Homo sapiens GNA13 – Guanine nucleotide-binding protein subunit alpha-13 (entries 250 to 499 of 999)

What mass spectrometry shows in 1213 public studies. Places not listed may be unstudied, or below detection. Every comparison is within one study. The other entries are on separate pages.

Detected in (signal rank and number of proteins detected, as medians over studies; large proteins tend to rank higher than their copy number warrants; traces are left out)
colon	rank 1400 of 4400 (7 studies, 210 to 2100)
pelvis	rank 1600 of 5400 (1 study)
BJ fibroblasts	rank 1100 of 2500 (1 study)
HAP1 cells	rank 1800 of 7100 (9 studies, middle half 350 to 2500)
placental villi (Homo sapiens with Zika virus)	rank 1200 of 3200 (1 study)
T24 cells	rank 1600 of 5700 (3 studies, 1600 to 2400)
epithelial cells	rank 1200 of 2900 (1 study)
pluripotent stem cells	rank 1600 of 5600 (1 study)
skin-derived mast cells	rank 1400 of 4100 (1 study)
lentoid bodies	rank 2000 of 8700 (1 study)
NCI-H23 cells	rank 1700 of 6100 (2 studies, 1400 to 2000)
astrocytes (Homo sapiens with Severe acute respiratory syndrome coronavirus 2)	rank 1600 of 5600 (1 study)
BT-549 cells	rank 1700 of 5900 (4 studies, 520 to 2500)
MRC-5 cells (Homo sapiens with Simian adenovirus Y25 with Severe acute respiratory syndrome coronavirus 2)	rank 1700 of 5900 (1 study)
urine	rank 860 of 1500 (4 studies, 96 to 1600)
bone marrow reticulocytes	rank 920 of 1700 (1 study)
testis	rank 1400 of 3900 (2 studies, 380 to 2400)
HT-1080 cells	rank 2000 of 8200 (3 studies, 1900 to 3200)
PeTa cells	rank 1400 of 3700 (1 study)
MV4-11 cells	rank 1800 of 6300 (6 studies, 210 to 2400)
circulating osteoprogenitor cells	rank 1200 of 2900 (1 study)
conventional CD4+ T cells	rank 1200 of 3000 (1 study)
Huh1 cells	rank 1700 of 5900 (2 studies, 1700 to 1800)
hTERT RPE-1 cells	rank 1900 of 7100 (3 studies, 590 to 2500)
BE(2)-C cells	rank 1900 of 7400 (1 study)
naive pluripotent stem cells	rank 1500 of 4300 (1 study)
fibroblasts (Homo sapiens with human cytomegalovirus)	rank 1800 of 6600 (1 study)
Huh7 cells (Homo sapiens with SARS coronavirus)	rank 1800 of 6500 (1 study)
cerebral organoids	rank 1800 of 6500 (6 studies, 650 to 3200)
A375R cells	rank 1700 of 5600 (1 study)
glomerulus	rank 970 of 1900 (3 studies, 880 to 1000)
COR-L24 cells	rank 2100 of 8500 (1 study)
B-ALL cells	rank 970 of 1800 (1 study)
spleen	rank 1300 of 3200 (1 study)
neural stem cells	rank 2100 of 8400 (2 studies, 1900 to 2300)
A549 cells	rank 1800 of 6400 (25 studies, middle half 1400 to 2200)
WM239A cells	rank 1900 of 7200 (1 study)
embryonic stem cells	rank 1900 of 7100 (6 studies, 1400 to 3600)
MFM223 and MDA-MB-231 cells	rank 1900 of 6900 (1 study)
exocrine pancreas	rank 1800 of 5800 (2 studies, 1600 to 1900)
amniotic fluid cells	rank 960 of 1800 (3 studies, 790 to 1800)
induced regulatory T cells	rank 1400 of 3500 (1 study)
OVCAR-8 cells	rank 1800 of 6000 (3 studies, 1600 to 3000)
A549 cells (Homo sapiens with Influenza A virus)	rank 1900 of 7100 (4 studies, 1300 to 2500)
jejunal mucosa	rank 1900 of 6400 (1 study)
colon goblet cells	rank 1900 of 6800 (1 study)
regulatory T cells	rank 1300 of 3100 (1 study)
SK-N-BE(2) cells	rank 1900 of 6600 (2 studies, 1200 to 2500)
ME-1 cells	rank 1800 of 5800 (1 study)
MRC-5 cells	rank 1800 of 5900 (1 study)
CD8+ T cells	rank 1200 of 2600 (3 studies, 600 to 1500)
sensorimotor cortex	rank 1300 of 3200 (1 study)
peripheral blood AML blasts	rank 1700 of 5500 (1 study)
sonicate fluid	rank 1200 of 2700 (1 study)
SKOV3-IP1 cells	rank 1900 of 6300 (1 study)
MOLT-4 cells	rank 1800 of 5600 (2 studies, 1700 to 1800)
Mast97 cells	rank 2200 of 8700 (1 study)
muscle-tendon tissue	rank 1300 of 3000 (1 study)
MDA-MB-435 cells	rank 1100 of 2000 (1 study)
BT-20 cells	rank 1900 of 6000 (2 studies, 1200 to 2500)
T-ALL cells	rank 2100 of 7500 (1 study)
THP-1 macrophages	rank 1800 of 5500 (7 studies, 1300 to 2000)
myocardium	rank 1900 of 6000 (1 study)
carotid atherosclerotic plaque	rank 1600 of 4400 (1 study)
ovarian clear cell carcinoma cells	rank 1900 of 6100 (1 study)
RPTEC/TERT1 cells	rank 1500 of 4000 (1 study)
blood outgrowth endothelial cells	rank 2200 of 8300 (1 study)
GP2d cells	rank 1900 of 6200 (1 study)
middle temporal gyrus	rank 1400 of 3200 (1 study)
U251 cells	rank 1800 of 5400 (3 studies, 1800 to 2000)
skin	rank 1500 of 3700 (7 studies, 590 to 2200)
MelJuSo cells	rank 2000 of 6700 (1 study)
SK-N-SH cells	rank 1400 of 3300 (1 study)
1321N1 cells	rank 2600 of 11000 (1 study)
cardiac endothelial cells	rank 2300 of 8400 (1 study)
gingival fibroblasts (Homo sapiens with Human alphaherpesvirus 1)	rank 1800 of 5200 (1 study)
enteroids	rank 2000 of 6300 (1 study)
skin organoid epidermis	rank 2100 of 7100 (1 study)
SK-N-SH cells (Homo sapiens with Japanese encephalitis virus)	rank 1400 of 3200 (1 study)
Huh7 cells (Homo sapiens with Severe acute respiratory syndrome coronavirus 2)	rank 2200 of 7600 (1 study)
gastric cancer cell lines	rank 2200 of 7500 (1 study)
granulosa cells	rank 1600 of 4000 (4 studies, 1400 to 2000)
colorectal tumor	rank 1800 of 5100 (4 studies, 190 to 2200)
activated CD4+ T cells	rank 1500 of 3400 (1 study)
HEK293 cells	rank 2100 of 7000 (34 studies, middle half 1500 to 2800)
MKL-1 cells (Homo sapiens with Merkel cell polyomavirus)	rank 1600 of 3900 (1 study)
RC-K8 cells	rank 2200 of 7800 (1 study)
Mono-Mac-6 cells	rank 1900 of 6000 (1 study)
fibroblasts	rank 2100 of 6800 (5 studies, 1300 to 3000)
dermal fibroblasts	rank 1800 of 5300 (10 studies, middle half 1400 to 2300)
ileum	rank 1500 of 3500 (1 study)
HFFF-TERT fibroblasts (Homo sapiens with Human betaherpesvirus 5)	rank 2100 of 7000 (2 studies, 1300 to 2900)
MM6 cells	rank 1900 of 5900 (1 study)
PC-3 cells	rank 2000 of 6400 (9 studies, middle half 1500 to 2200)
MAST109 cells	rank 2400 of 8700 (1 study)
KGN cells	rank 1600 of 4100 (3 studies, 1200 to 2000)
CD3+ T cells	rank 1400 of 3100 (1 study)
colon submucosa/wall	rank 1400 of 3000 (1 study)
HGEK-16 gingival keratinocytes (Homo sapiens with Aggregatibacter actinomycetemcomitans)	rank 1500 of 3300 (1 study)
bone marrow mesenchymal stromal cells	rank 1800 of 4800 (2 studies, 1700 to 1900)
Hep3B2.1-7 cells	rank 2100 of 6600 (1 study)
SK-N-SH cells (Homo sapiens with West Nile virus)	rank 1400 of 3200 (1 study)
293T cells	rank 2200 of 7600 (1 study)
SNU-C5 cells (Homo sapiens with Escherichia coli)	rank 2400 of 9100 (1 study)
U2OS cells	rank 1900 of 5400 (17 studies, middle half 1500 to 2300)
HMy2.C1R cells	rank 2200 of 7700 (1 study)
LPS141 cells	rank 2100 of 6600 (1 study)
pericytes	rank 2100 of 6500 (1 study)
lung adenocarcinoma cells	rank 2200 of 7100 (2 studies, 830 to 3500)
midbrain organoids	rank 1700 of 4400 (2 studies, 1400 to 2000)
jejunal enterocytes	rank 2000 of 6200 (1 study)
DLD-1 cells	rank 2300 of 7800 (4 studies, 2000 to 3100)
EA.hy926 cells	rank 2300 of 7900 (2 studies)
placenta barrier model	rank 2200 of 7000 (1 study)
OE19 cells	rank 1500 of 3200 (1 study)
AML blasts	rank 2000 of 5800 (2 studies)
iPSC-derived myoblasts	rank 2000 of 5700 (1 study)
HFF-1 cells (Homo sapiens with Human betaherpesvirus 5)	rank 1900 of 5100 (1 study)
heart left ventricle	rank 1900 of 5500 (3 studies, 1900 to 2600)
adrenal medulla	rank 1300 of 2400 (1 study)
HGEK-16 gingival keratinocytes (Homo sapiens with Aggregatibacter aphrophilus)	rank 1500 of 3300 (1 study)
neuroblastoma cells	rank 1600 of 3800 (1 study)
bile	rank 1200 of 2000 (2 studies, 1100 to 1200)
HL-60 cells	rank 2000 of 5700 (3 studies, 910 to 3600)
gastric tumor tissue immune cells	rank 1100 of 1600 (1 study)
HepG2 cells	rank 2000 of 6000 (20 studies, middle half 1600 to 2500)
293T cells (Homo sapiens with Severe acute respiratory syndrome coronavirus 2)	rank 2300 of 7600 (1 study)
MIA PaCa-2 cells	rank 2100 of 6100 (9 studies, middle half 1500 to 2600)
interventricular septum	rank 2000 of 5400 (1 study)
stem cell-derived cerebral organoids	rank 2000 of 5600 (1 study)
thymus	rank 1500 of 3100 (1 study)
MDA-MB-231 cells	rank 1900 of 4800 (28 studies, middle half 1700 to 2200)
MOLM-13 cells	rank 2300 of 7600 (2 studies, 2100 to 2600)
pancreatic stellate cells	rank 1700 of 4200 (1 study)
Huh7 cells (Homo sapiens with MERS coronavirus)	rank 2200 of 6900 (1 study)
epidermis	rank 1400 of 2600 (1 study)
thyroid gland	rank 1700 of 4100 (2 studies, 1600 to 1900)
HFF-1 cells	rank 1800 of 4700 (4 studies, 1600 to 2400)
gingival crevicular fluid (Homo sapiens with microbial community)	rank 1300 of 2500 (1 study)
kidney endothelial cells	rank 2500 of 8500 (1 study)
T cells	rank 1700 of 3900 (6 studies, 690 to 2400)
HFF-1 cells (Homo sapiens with Monkeypox virus)	rank 1500 of 3000 (1 study)
KG-1 cells	rank 2100 of 6000 (1 study)
OVCAR-3 cells	rank 2300 of 7300 (3 studies, 1400 to 2500)
ML-2 cells	rank 2100 of 5800 (1 study)
colon mucosa	rank 1800 of 4200 (3 studies, 1400 to 1900)
DU145 cells	rank 2100 of 6200 (2 studies, 190 to 4100)
femoral artery	rank 1600 of 3600 (1 study)
LS1034 cells	rank 2400 of 7900 (1 study)
SF188 cells	rank 1400 of 2800 (1 study)
HUVEC-CS cells	rank 2100 of 5900 (1 study)
PNT1A cells	rank 2000 of 5300 (1 study)
pluripotent stem cell-derived neurons	rank 1700 of 4100 (1 study)
SW620 cells	rank 2200 of 6700 (4 studies, 1800 to 2500)
UT-7 cells	rank 2100 of 5900 (1 study)
SNU-C5 cells	rank 2500 of 8000 (1 study)
meibomian gland carcinoma cells	rank 1700 of 3800 (1 study)
lung	rank 1600 of 3400 (9 studies, middle half 1200 to 1900)
peripheral blood leukemia cells	rank 2100 of 5600 (3 studies, 1800 to 2200)
SEM cells	rank 2500 of 8100 (1 study)
trophoblast stem cells	rank 2000 of 5200 (2 studies, 1300 to 2700)
organotypic epidermis	rank 2300 of 6700 (1 study)
pancreas	rank 2200 of 6200 (3 studies, 840 to 3000)
lung endothelial cells	rank 2600 of 8500 (1 study)
carotid artery	rank 1300 of 2200 (1 study)
GSC456 glioblastoma stem cells	rank 2300 of 7000 (1 study)
vertebra bone marrow	rank 2100 of 5400 (1 study)
HLE-B3 cells	rank 1900 of 4600 (1 study)
skin fibroblasts	rank 1900 of 4400 (5 studies, 1100 to 3300)
lung tumor	rank 1900 of 4700 (5 studies, 1500 to 2600)
podocytes	rank 1400 of 2700 (2 studies, 1400 to 1500)
infrarenal aorta	rank 1400 of 2300 (1 study)
liver spheroids	rank 2200 of 5900 (1 study)
Hs 578T cells	rank 2100 of 5600 (2 studies, 1600 to 2600)
RS4;11 cells	rank 2100 of 5800 (1 study)
HepAD38 cells	rank 1900 of 4400 (1 study)
A549-ACE2 cells (Homo sapiens with Severe acute respiratory syndrome coronavirus 2)	rank 2100 of 5700 (3 studies, 1200 to 2600)
esophageal epithelium	rank 1400 of 2500 (1 study)
internal thoracic artery endothelial cells	rank 1500 of 3000 (1 study)
22Rv1 cells	rank 2000 of 5200 (7 studies, 800 to 3400)
SU.86.86 cells	rank 2500 of 7900 (1 study)
WaGa cells (Homo sapiens with Merkel cell polyomavirus)	rank 1800 of 4200 (1 study)
iPSC-derived midbrain dopaminergic neurons	rank 2400 of 6800 (2 studies, 1900 to 2800)
JeKo-1 cells	rank 2100 of 5500 (1 study)
Panc 10.05 cells	rank 2100 of 5500 (1 study)
pancreatic islets	rank 2200 of 5800 (2 studies, 1900 to 2500)
HFFF2 cells	rank 2300 of 6700 (1 study)
HGEK-16 gingival keratinocytes (Homo sapiens with Aggregatibacter aphrophilus with Aggregatibacter actinomycetemcomitans)	rank 1700 of 3300 (1 study)
iPSC-derived cardiomyocytes	rank 2300 of 6200 (5 studies, 230 to 3900)
metastatic pancreatic ductal adenocarcinoma tumor	rank 2400 of 7000 (1 study)
A2780 cells	rank 2500 of 7300 (3 studies, 1300 to 5100)
Purkinje cells	rank 1700 of 3400 (1 study)
MCF10A cells	rank 2400 of 6800 (6 studies, 670 to 4300)
intestinal epithelial cell monolayers	rank 2100 of 5500 (1 study)
OCI-AML3 cells	rank 1900 of 4300 (3 studies, 1200 to 2000)
liver	rank 2000 of 4800 (17 studies, middle half 1700 to 2400)
iPSC-derived cardioids	rank 2000 of 4600 (1 study)
infected red blood cells (Plasmodium falciparum with Homo sapiens)	rank 1300 of 1900 (1 study)
HGEK-16 gingival keratinocytes	rank 1600 of 3100 (1 study)
lymphoma cell lines	rank 2800 of 9100 (1 study)
SK-BR-3 cells	rank 2200 of 5600 (3 studies, 1200 to 3600)
LM2 cells	rank 2500 of 7400 (1 study)
OV81.2 cells	rank 2500 of 7200 (1 study)
A549-ACE2 cells	rank 2200 of 5700 (3 studies, 1300 to 2600)
KMS-34 cells	rank 2000 of 4700 (1 study)
monocytes	rank 1600 of 2900 (4 studies, 780 to 1800)
HEL92.1.7 cells	rank 2200 of 5800 (1 study)
MM.1S cells	rank 2200 of 5600 (8 studies, middle half 1400 to 2500)
KG-1a cells	rank 2300 of 6000 (1 study)
pancreatic neuroendocrine neoplasm	rank 2500 of 7000 (1 study)
liver endothelial cells	rank 2700 of 8400 (1 study)
IMR-90 cells	rank 2600 of 7500 (1 study)
QBI-293 cells	rank 2500 of 7000 (1 study)
A549-ACE2 cells (Homo sapiens with Severe acute respiratory syndrome-related coronavirus)	rank 2300 of 5700 (1 study)
pelvis bone marrow	rank 2200 of 5500 (1 study)
PSN1 cells	rank 2800 of 8900 (1 study)
skull	rank 1900 of 4200 (2 studies, 1400 to 2500)
DAOY cells	rank 2300 of 5900 (2 studies, 1600 to 3000)
NCI-H1975 cells	rank 2200 of 5500 (2 studies, 1600 to 2800)
aortic endothelial cells	rank 2400 of 6100 (2 studies, 1700 to 3000)
HUVEC	rank 2400 of 6500 (5 studies, 1100 to 3300)
olfactory neuroepithelial cells	rank 1600 of 2900 (1 study)
SeAx cells	rank 1800 of 3500 (1 study)
SUM159PT cells	rank 2300 of 5600 (5 studies, 270 to 3700)
aortic valve	rank 1900 of 3800 (1 study)
PLB-985 cells	rank 2300 of 5900 (1 study)
SK-N-SH cells (Homo sapiens with Severe acute respiratory syndrome coronavirus 2)	rank 2100 of 4600 (1 study)
hESC-derived organoids	rank 2600 of 7200 (1 study)
heart	rank 2000 of 4300 (2 studies)
Flp-In 293 cells	rank 2600 of 7700 (1 study)
bronchial epithelial cells	rank 2200 of 5500 (1 study)
OMM2.5 cells	rank 1800 of 3400 (1 study)
brain endothelial cells	rank 2800 of 8500 (1 study)
prostate cancer cells	rank 2800 of 8400 (2 studies, 1200 to 4300)
HCT116 cells	rank 2300 of 5700 (28 studies, middle half 2000 to 2600)
left ventricle	rank 2200 of 5000 (5 studies, 730 to 2900)
Jurkat cells	rank 2500 of 6700 (12 studies, middle half 2000 to 2700)
leukemic stem/progenitor cells	rank 2700 of 7800 (1 study)
prostate tumor orthograft (Homo sapiens with Mus musculus)	rank 1700 of 3100 (1 study)
mobilized peripheral blood CD34+ cells	rank 2800 of 8300 (1 study)
metastatic tumor	rank 1400 of 2100 (1 study)
transplanted colon organoids	rank 2100 of 4700 (1 study)
SW1990 cells	rank 2600 of 7000 (1 study)
olfactory mucosa	rank 1800 of 3300 (1 study)
pericytes (Homo sapiens with Severe acute respiratory syndrome coronavirus 2)	rank 2500 of 6500 (1 study)
AsPC-1 cells	rank 2200 of 5300 (2 studies, 2200 to 2300)
THP-1 cells (Homo sapiens with Mycobacterium marinum)	rank 1700 of 3100 (1 study)
melanoma tumor	rank 1600 of 2700 (1 study)
A431 cells	rank 2800 of 7900 (3 studies, 2600 to 3100)
HPAC cells	rank 2400 of 6100 (1 study)